LMF2 – Lipase maturation factor, Canis lupus

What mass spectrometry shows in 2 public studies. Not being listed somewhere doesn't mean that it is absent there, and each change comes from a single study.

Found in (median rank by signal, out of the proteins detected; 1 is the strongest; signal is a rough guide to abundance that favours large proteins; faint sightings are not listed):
• endothelial colony-forming cells  rank 3500 of 7200 (1 study)

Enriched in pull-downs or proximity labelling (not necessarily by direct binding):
• claudin 18.1 pull-down vs GFP alone [anti-GFP pull-downs from MDCK-C7 cells expressing tagged human claudins or GFP]: quantified only in Claudin 18.1 (n=4)
• claudin 5 pull-down vs GFP alone [anti-GFP pull-downs from MDCK-C7 cells expressing tagged human claudins or GFP]: 2.3-fold (n=4)